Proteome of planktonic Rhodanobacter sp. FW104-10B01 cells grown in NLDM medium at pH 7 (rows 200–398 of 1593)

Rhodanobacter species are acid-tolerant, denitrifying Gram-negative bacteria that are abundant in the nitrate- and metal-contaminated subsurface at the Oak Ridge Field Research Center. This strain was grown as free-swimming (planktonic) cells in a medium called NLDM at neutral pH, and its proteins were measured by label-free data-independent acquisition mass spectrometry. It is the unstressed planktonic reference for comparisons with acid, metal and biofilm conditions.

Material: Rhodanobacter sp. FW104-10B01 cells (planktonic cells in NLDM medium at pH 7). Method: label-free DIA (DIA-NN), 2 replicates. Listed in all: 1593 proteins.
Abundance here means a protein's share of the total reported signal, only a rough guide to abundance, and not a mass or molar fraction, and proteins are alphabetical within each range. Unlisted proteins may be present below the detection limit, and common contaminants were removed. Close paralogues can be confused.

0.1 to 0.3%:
id	protein_id	name
accC	FHOMJJCM_00337	Biotin carboxylase
cirA_2	FHOMJJCM_00709	Colicin I receptor
dpp5_5	FHOMJJCM_00923	Dipeptidyl-peptidase 5
fabV	FHOMJJCM_01894	Enoyl-[acyl-carrier-protein] reductase
fdtB_1	FHOMJJCM_00582	dTDP-3-amino-3,6-dideoxy-alpha-D-galactopyranose transaminase
FHOMJJCM_02620	FHOMJJCM_02620	hypothetical protein
FHOMJJCM_02804	FHOMJJCM_02804	hypothetical protein
icd	FHOMJJCM_03314	Isocitrate dehydrogenase
mlaC	FHOMJJCM_02939	putative phospholipid-binding protein MlaC
pdhB	FHOMJJCM_00522	Pyruvate dehydrogenase E1 component subunit beta
ppa_1	FHOMJJCM_00367	Inorganic pyrophosphatase
pstS	FHOMJJCM_01591	Phosphate-binding protein PstS
purL	FHOMJJCM_00754	Phosphoribosylformylglycinamidine synthase
rplW	FHOMJJCM_00977	50S ribosomal protein L23
rpmB	FHOMJJCM_03127	50S ribosomal protein L28
ywaD	FHOMJJCM_02910	Aminopeptidase YwaD

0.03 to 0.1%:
id	protein_id	protein
agaAII	FHOMJJCM_00129	N-acetylgalactosamine-6-phosphate deacetylase
algC	FHOMJJCM_03458	Phosphomannomutase/phosphoglucomutase
aniA_2	FHOMJJCM_03244	Copper-containing nitrite reductase
argS	FHOMJJCM_03462	Arginine--tRNA ligase
asd2	FHOMJJCM_01340	Aspartate-semialdehyde dehydrogenase 2
asnS	FHOMJJCM_01181	Asparagine--tRNA ligase
aspC	FHOMJJCM_03160	Aspartate aminotransferase
atpC	FHOMJJCM_03356	ATP synthase epsilon chain
atpE	FHOMJJCM_03362	ATP synthase subunit c
atpF	FHOMJJCM_03361	ATP synthase subunit b
atpG	FHOMJJCM_03358	ATP synthase gamma chain
atpH	FHOMJJCM_03360	ATP synthase subunit delta
azu	FHOMJJCM_00539	Azurin
bamB	FHOMJJCM_01660	Outer membrane protein assembly factor BamB
bamE	FHOMJJCM_01717	Outer membrane protein assembly factor BamE
bdhA	FHOMJJCM_03465	D-beta-hydroxybutyrate dehydrogenase
bdlA	FHOMJJCM_02616	Biofilm dispersion protein BdlA
bepA_12	FHOMJJCM_03072	Beta-barrel assembly-enhancing protease
bglB	FHOMJJCM_00168	Thermostable beta-glucosidase B
bkdB	FHOMJJCM_01281	3-methyl-2-oxobutanoate dehydrogenase subunit beta
can	FHOMJJCM_01176	Carbonic anhydrase 2
carB	FHOMJJCM_01705	Carbamoyl-phosphate synthase large chain
cbs	FHOMJJCM_00556	Putative cystathionine beta-synthase
cheA_1	FHOMJJCM_02567	Chemotaxis protein CheA
cheA_2	FHOMJJCM_02576	Chemotaxis protein CheA
cheB	FHOMJJCM_02561	Chemotaxis response regulator protein-glutamate methylesterase
cheB1	FHOMJJCM_00864	Chemotaxis response regulator protein-glutamate methylesterase of group 1 operon
cheW_1	FHOMJJCM_00861	Chemotaxis protein CheW
cheW_2	FHOMJJCM_02565	Chemotaxis protein CheW
cirA_3	FHOMJJCM_00896	Colicin I receptor
clpP	FHOMJJCM_01954	ATP-dependent Clp protease proteolytic subunit
ctaC	FHOMJJCM_00273	Cytochrome c oxidase subunit 2
czcR_1	FHOMJJCM_02891	Transcriptional activator protein CzcR
dadA1	FHOMJJCM_01564	D-amino acid dehydrogenase 1
dapA	FHOMJJCM_02277	4-hydroxy-tetrahydrodipicolinate synthase
dapb2_1	FHOMJJCM_01553	Dipeptidyl aminopeptidase BII
dnaX	FHOMJJCM_01430	DNA polymerase III subunit tau
efp	FHOMJJCM_01196	Elongation factor P
egtA	FHOMJJCM_03115	Glutamate--cysteine ligase EgtA
exbD_2	FHOMJJCM_00009	Biopolymer transport protein ExbD
fabA	FHOMJJCM_02513	3-hydroxydecanoyl-[acyl-carrier-protein] dehydratase
fabB	FHOMJJCM_02512	3-oxoacyl-[acyl-carrier-protein] synthase 1
fabD	FHOMJJCM_01444	Malonyl CoA-acyl carrier protein transacylase
fabF_2	FHOMJJCM_01447	3-oxoacyl-[acyl-carrier-protein] synthase 2
fabG_2	FHOMJJCM_01445	3-oxoacyl-[acyl-carrier-protein] reductase FabG
fabH	FHOMJJCM_01443	3-oxoacyl-[acyl-carrier-protein] synthase 3
fadA	FHOMJJCM_01668	3-ketoacyl-CoA thiolase
fadE_1	FHOMJJCM_00617	Acyl-coenzyme A dehydrogenase
fadE_2	FHOMJJCM_02164	putative acyl-CoA dehydrogenase
FHOMJJCM_00006	FHOMJJCM_00006	hypothetical protein
FHOMJJCM_00133	FHOMJJCM_00133	hypothetical protein
FHOMJJCM_00600	FHOMJJCM_00600	hypothetical protein
FHOMJJCM_00875	FHOMJJCM_00875	hypothetical protein
FHOMJJCM_01110	FHOMJJCM_01110	hypothetical protein
FHOMJJCM_01132	FHOMJJCM_01132	Thioredoxin C-1
FHOMJJCM_01332	FHOMJJCM_01332	hypothetical protein
FHOMJJCM_01537	FHOMJJCM_01537	Aspartate aminotransferase
FHOMJJCM_01661	FHOMJJCM_01661	hypothetical protein
FHOMJJCM_02077	FHOMJJCM_02077	hypothetical protein
FHOMJJCM_02221	FHOMJJCM_02221	hypothetical protein
FHOMJJCM_02242	FHOMJJCM_02242	hypothetical protein
FHOMJJCM_02256	FHOMJJCM_02256	hypothetical protein
FHOMJJCM_02525	FHOMJJCM_02525	hypothetical protein
FHOMJJCM_02673	FHOMJJCM_02673	hypothetical protein
FHOMJJCM_02700	FHOMJJCM_02700	hypothetical protein
FHOMJJCM_03085	FHOMJJCM_03085	hypothetical protein
FHOMJJCM_03088	FHOMJJCM_03088	hypothetical protein
FHOMJJCM_03145	FHOMJJCM_03145	hypothetical protein
FHOMJJCM_03166	FHOMJJCM_03166	putative zinc protease
FHOMJJCM_03205	FHOMJJCM_03205	hypothetical protein
FHOMJJCM_03250	FHOMJJCM_03250	hypothetical protein
FHOMJJCM_03316	FHOMJJCM_03316	hypothetical protein
FHOMJJCM_03537	FHOMJJCM_03537	hypothetical protein
frr	FHOMJJCM_01036	Ribosome-recycling factor
ftsH_1	FHOMJJCM_01962	ATP-dependent zinc metalloprotease FtsH
fumC	FHOMJJCM_01505	Fumarate hydratase class II
ggt	FHOMJJCM_02624	Gamma-glutamyltranspeptidase
glmS_2	FHOMJJCM_00557	Glutamine--fructose-6-phosphate aminotransferase [isomerizing]
glnA	FHOMJJCM_00076	Glutamine synthetase
glnG	FHOMJJCM_00695	Nitrogen regulation protein NR(I)
glnS	FHOMJJCM_00738	Glutamine--tRNA ligase
glyA	FHOMJJCM_00772	Serine hydroxymethyltransferase
glyS	FHOMJJCM_03440	Glycine--tRNA ligase beta subunit
grpE	FHOMJJCM_01711	Protein GrpE
grxD_2	FHOMJJCM_03068	Glutaredoxin 4
guaA_1	FHOMJJCM_01656	GMP synthase [glutamine-hydrolyzing]
gyrA	FHOMJJCM_01481	DNA gyrase subunit A
gyrB	FHOMJJCM_00004	DNA gyrase subunit B
hflC_1	FHOMJJCM_00822	Modulator of FtsH protease HflC
hflC_2	FHOMJJCM_01559	Modulator of FtsH protease HflC
hpd	FHOMJJCM_00528	4-hydroxyphenylpyruvate dioxygenase
hpf	FHOMJJCM_02722	Ribosome hibernation promoting factor
hppA	FHOMJJCM_00370	K(+)-insensitive pyrophosphate-energized proton pump
hslU_1	FHOMJJCM_03580	ATP-dependent protease ATPase subunit HslU
hslU_2	FHOMJJCM_03581	ATP-dependent protease ATPase subunit HslU
icmF	FHOMJJCM_02232	Fused isobutyryl-CoA mutase
ilvC	FHOMJJCM_03234	Ketol-acid reductoisomerase (NADP(+))
ilvE_1	FHOMJJCM_02889	Branched-chain-amino-acid aminotransferase
infC	FHOMJJCM_01046	Translation initiation factor IF-3
kbl	FHOMJJCM_01550	2-amino-3-ketobutyrate coenzyme A ligase
lip-1	FHOMJJCM_03262	Lipase 1
lpoA	FHOMJJCM_02855	Penicillin-binding protein activator LpoA
lptD	FHOMJJCM_02827	LPS-assembly protein LptD
lysS	FHOMJJCM_01624	Lysine--tRNA ligase
mcp4	FHOMJJCM_02560	Methyl-accepting chemotaxis protein 4
metC	FHOMJJCM_00566	Cystathionine beta-lyase
metE	FHOMJJCM_02866	5-methyltetrahydropteroyltriglutamate--homocystei ne methyltransferase
minD	FHOMJJCM_02404	Septum site-determining protein MinD
mreB	FHOMJJCM_00394	Rod shape-determining protein MreB
narY	FHOMJJCM_02496	Respiratory nitrate reductase 2 beta chain
nosZ	FHOMJJCM_02435	Nitrous-oxide reductase
nqo5	FHOMJJCM_01458	NADH-quinone oxidoreductase chain 5
nrdZ	FHOMJJCM_00414	Vitamin B12-dependent ribonucleoside-diphosphate reductase
nuoD	FHOMJJCM_01459	NADH-quinone oxidoreductase subunit D
pcm_1	FHOMJJCM_00362	Protein-L-isoaspartate O-methyltransferase
pdeB_1	FHOMJJCM_01194	Cyclic di-GMP phosphodiesterase PdeB
pdhC	FHOMJJCM_00521	Dihydrolipoyllysine-residue acetyltransferase component of pyruvate dehydrogenase complex
pepA_1	FHOMJJCM_00410	Cytosol aminopeptidase
pepA_2	FHOMJJCM_02816	putative cytosol aminopeptidase
pepN_3	FHOMJJCM_03155	Aminopeptidase N
pepN_4	FHOMJJCM_03257	Aminopeptidase N
petC	FHOMJJCM_02540	Cytochrome c1
pgl	FHOMJJCM_00124	6-phosphogluconolactonase
pheS	FHOMJJCM_01049	Phenylalanine--tRNA ligase alpha subunit
pheT	FHOMJJCM_01050	Phenylalanine--tRNA ligase beta subunit
phhA	FHOMJJCM_00032	Phenylalanine-4-hydroxylase
phoP_1	FHOMJJCM_00501	Transcriptional regulatory protein PhoP
phoP_2	FHOMJJCM_00859	Alkaline phosphatase synthesis transcriptional regulatory protein PhoP
pilT_1	FHOMJJCM_00552	Twitching mobility protein
pilT_2	FHOMJJCM_00847	Twitching mobility protein
pilT_3	FHOMJJCM_00848	Twitching mobility protein
pleD_1	FHOMJJCM_00860	Response regulator PleD
prlC	FHOMJJCM_03561	Oligopeptidase A
purB	FHOMJJCM_01504	Adenylosuccinate lyase
purC	FHOMJJCM_03021	Phosphoribosylaminoimidazole-succinocarboxamide synthase
purF	FHOMJJCM_01415	Amidophosphoribosyltransferase
purH	FHOMJJCM_00333	Bifunctional purine biosynthesis protein PurH
pyrB	FHOMJJCM_00854	Aspartate carbamoyltransferase
pyrG_2	FHOMJJCM_01978	CTP synthase
pyrH	FHOMJJCM_01037	Uridylate kinase
rapA_1	FHOMJJCM_01115	RNA polymerase-associated protein RapA
rdgC	FHOMJJCM_03159	Recombination-associated protein RdgC
regA	FHOMJJCM_00889	Photosynthetic apparatus regulatory protein RegA
rhlB	FHOMJJCM_03112	ATP-dependent RNA helicase RhlB
rluB_1	FHOMJJCM_01519	Ribosomal large subunit pseudouridine synthase B
rmd	FHOMJJCM_00570	GDP-6-deoxy-D-mannose reductase
rnr_1	FHOMJJCM_01583	Ribonuclease R
rplT	FHOMJJCM_01048	50S ribosomal protein L20
rplU	FHOMJJCM_02250	50S ribosomal protein L21
rpmC	FHOMJJCM_00983	50S ribosomal protein L29
rpmD	FHOMJJCM_00993	50S ribosomal protein L30
rpoZ	FHOMJJCM_02936	DNA-directed RNA polymerase subunit omega
rpsK	FHOMJJCM_00997	30S ribosomal protein S11
rpsR	FHOMJJCM_01184	30S ribosomal protein S18
rpsS	FHOMJJCM_00979	30S ribosomal protein S19
scoA	FHOMJJCM_00882	putative succinyl-CoA:3-ketoacid coenzyme A transferase subunit A
sdhB_2	FHOMJJCM_02064	Succinate dehydrogenase iron-sulfur subunit
secY	FHOMJJCM_00995	Protein translocase subunit SecY
serC	FHOMJJCM_01602	Phosphoserine aminotransferase
serS	FHOMJJCM_01839	Serine--tRNA ligase
slyD_2	FHOMJJCM_02347	FKBP-type peptidyl-prolyl cis-trans isomerase SlyD
speE	FHOMJJCM_03467	Polyamine aminopropyltransferase
ssb	FHOMJJCM_00657	Single-stranded DNA-binding protein
suhB	FHOMJJCM_02703	Inositol-1-monophosphatase
tal	FHOMJJCM_03531	Transaldolase
tdcG	FHOMJJCM_00648	L-serine dehydratase TdcG
tdh	FHOMJJCM_01552	L-threonine 3-dehydrogenase
tesB	FHOMJJCM_02383	Acyl-CoA thioesterase 2
tktA	FHOMJJCM_00548	Transketolase 1
topA	FHOMJJCM_03267	DNA topoisomerase 1
treP	FHOMJJCM_00699	Alpha,alpha-trehalose phosphorylase
trpC	FHOMJJCM_02980	Indole-3-glycerol phosphate synthase
trxA	FHOMJJCM_03113	Thioredoxin 1
trxB	FHOMJJCM_01854	Thioredoxin reductase
tuaD	FHOMJJCM_01920	UDP-glucose 6-dehydrogenase TuaD
uvrA	FHOMJJCM_02252	UvrABC system protein A
valS	FHOMJJCM_00832	Valine--tRNA ligase
wecD	FHOMJJCM_00578	dTDP-fucosamine acetyltransferase
yabJ_2	FHOMJJCM_02934	2-iminobutanoate/2-iminopropanoate deaminase
ybaB	FHOMJJCM_01431	Nucleoid-associated protein YbaB
yidC	FHOMJJCM_03585	Membrane protein insertase YidC
yvoA	FHOMJJCM_00126	HTH-type transcriptional repressor YvoA
zipA	FHOMJJCM_01629	Cell division protein ZipA